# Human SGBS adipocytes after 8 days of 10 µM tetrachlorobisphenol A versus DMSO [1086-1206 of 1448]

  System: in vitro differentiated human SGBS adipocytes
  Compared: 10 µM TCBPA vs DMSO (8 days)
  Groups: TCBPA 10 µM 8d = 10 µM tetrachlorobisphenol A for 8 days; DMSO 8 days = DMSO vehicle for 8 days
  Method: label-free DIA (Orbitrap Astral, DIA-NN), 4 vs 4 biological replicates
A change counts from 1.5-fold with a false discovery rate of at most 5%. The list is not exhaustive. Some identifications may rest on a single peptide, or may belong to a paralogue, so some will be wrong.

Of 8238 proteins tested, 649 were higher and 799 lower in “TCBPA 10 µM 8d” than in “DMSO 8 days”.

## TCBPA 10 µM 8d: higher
  SEL1L [Q9UBV2]  1.6x
  RAPGEF2 [Q9Y4G8]  1.6x
  IPO4 [Q8TEX9]  1.6x
  GAN [Q9H2C0]  1.6x
  CLIP2 [Q9UDT6]  1.6x
  PTTG1IP [P53801]  1.6x
  SPRYD3 [Q8NCJ5]  1.6x
  TRAF3 [Q13114]  1.6x
  DPM3 [Q9P2X0]  1.6x
  DMAC2 [Q9NW81]  1.6x
  COG2 [Q14746]  1.6x
  DPYSL3 [Q14195]  1.6x
  SFT2D2 [O95562]  1.6x
  SLC35A3 [Q9Y2D2]  1.6x
  RIN3 [Q8TB24]  1.6x
  FAM174A [Q8TBP5]  1.6x
  NCALD [P61601]  1.6x
  CYFIP2 [Q96F07]  1.6x
  IMP3 [Q9NV31]  1.6x
  SLFN5 [Q08AF3]  1.6x
  ARHGAP26 [Q9UNA1]  1.6x
  MPG [P29372]  1.6x
  ARL15 [Q9NXU5]  1.6x
  TMEM38B [Q9NVV0]  1.6x
  CFAP36 [Q96G28]  1.6x
  ZNF654 [Q8IZM8]  1.6x
  FBXO11 [Q86XK2]  1.5x
  TMF1 [P82094]  1.5x
  PFDN5 [Q99471]  1.5x
  PRAF2 [O60831]  1.5x
  LCMT2 [O60294]  1.5x
  KALRN [O60229]  1.5x
  GLRX2 [Q9NS18]  1.5x
  PEX7 [O00628]  1.5x
  DDX21 [Q9NR30]  1.5x
  TRAF3IP2 [O43734]  1.5x
  AXL [P30530]  1.5x
  NDRG1 [Q92597]  1.5x
  ATP6AP1L [Q52LC2]  1.5x
  YIPF4 [Q9BSR8]  1.5x
  MPV17L2 [Q567V2]  1.5x
  COG1 [Q8WTW3]  1.5x
  P3H3 [Q8IVL6]  1.5x
  ESYT1 [Q9BSJ8]  1.5x
  TSEN15 [Q8WW01]  1.5x
  ALG2 [Q9H553]  1.5x
  ZNF706 [Q9Y5V0]  1.5x
  TRIP11 [Q15643]  1.5x
  EFHD2 [Q96C19]  1.5x
  DYSF [O75923]  1.5x
  NFIL3 [Q16649]  1.5x
  TNXB [P22105]  1.5x
  BCL2L1 [Q07817]  1.5x
  SPTY2D1 [Q68D10]  1.5x
  SNX27 [Q96L92]  1.5x
  KDELR1 [P24390]  1.5x
  ABCA3 [Q99758]  1.5x
  DOCK10 [Q96BY6]  1.5x
  UBIAD1 [Q9Y5Z9]  1.5x
  LIPT2 [A6NK58]  1.5x
  CNPY2 [Q9Y2B0]  1.5x

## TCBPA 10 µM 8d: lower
  ACACA [Q13085]  1.7x
  NDUFA3 [O95167]  1.7x
  POLM [Q9NP87]  1.7x
  FAIM [Q9NVQ4]  1.7x
  TMBIM1 [Q969X1]  1.7x
  S100A13 [Q99584]  1.7x
  MCAM [P43121]  1.7x
  ESPNL [Q6ZVH7]  1.7x
  ILRUN [Q9H6K1]  1.7x
  CYB5A [P00167]  1.7x
  ZFAND6 [Q6FIF0]  1.7x
  ATP6V1F [Q16864]  1.7x
  CYB561A3 [Q8NBI2]  1.7x
  TMEM219 [Q86XT9]  1.7x
  XPR1 [Q9UBH6]  1.7x
  DAG1 [Q14118]  1.7x
  SLC4A2 [P04920]  1.7x
  DMPK [Q09013]  1.7x
  TRIM13 [O60858]  1.7x
  AKR1B1 [P15121]  1.7x
  GGCX [P38435]  1.7x
  NECTIN1 [Q15223]  1.7x
  CNTFR [P26992]  1.7x
  SYPL2 [Q5VXT5]  1.7x
  REEP3 [Q6NUK4]  1.7x
  CPTP [Q5TA50]  1.7x
  PRORP [O15091]  1.7x
  ERBB2 [P04626]  1.7x
  TTYH3 [Q9C0H2]  1.7x
  SELENOO [Q9BVL4]  1.7x
  SGCB [Q16585]  1.7x
  GAS2L1 [Q99501]  1.7x
  CAMK1 [Q14012]  1.7x
  NFIA [Q12857]  1.7x
  RFTN2 [Q52LD8]  1.7x
  TLR3 [O15455]  1.7x
  EIF4A2 [Q14240]  1.7x
  PEX10 [O60683]  1.7x
  MYH9 [P35579]  1.7x
  ECHDC1 [Q9NTX5]  1.7x
  RABIF [P47224]  1.7x
  CLMN [Q96JQ2]  1.7x
  PCDH18 [Q9HCL0]  1.7x
  IRF2BPL [Q9H1B7]  1.7x
  ENPP1 [P22413]  1.6x
  PPL [O60437]  1.6x
  HMG20A [Q9NP66]  1.6x
  COA5 [Q86WW8]  1.6x
  SCAPER [Q9BY12]  1.6x
  PAPSS1 [O43252]  1.6x
  AHNAK [Q09666]  1.6x
  MAP4K2 [Q12851]  1.6x
  CASP6 [P55212]  1.6x
  COL15A1 [P39059]  1.6x
  MIGA2 [Q7L4E1]  1.6x
  BCL6 [P41182]  1.6x
  PSME3IP1 [Q9GZU8]  1.6x
  HDGFL2 [Q7Z4V5]  1.6x
  MT-ND5 [P03915]  1.6x
  MPP7 [Q5T2T1]  1.6x